**PI31 proteasome regulator N-terminal domain-containing protein (VIT_08s0007g01340) in Vitis vinifera**

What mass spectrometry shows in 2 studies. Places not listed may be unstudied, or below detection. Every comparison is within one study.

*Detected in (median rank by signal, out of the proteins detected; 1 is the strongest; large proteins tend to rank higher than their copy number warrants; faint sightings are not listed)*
- leaf petiole (Vitis vinifera with Grapevine red blotch virus): rank 1400 of 4000 (1 study)
- leaf petiole: rank 1700 of 3900 (1 study)

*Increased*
- berry mesocarp of Niagara Rosada grapevine; veraison vs pre-veraison: 2.4x (n=3)
- berry mesocarp of Niagara Rosada grapevine; post-veraison vs pre-veraison: 2.1x (n=3)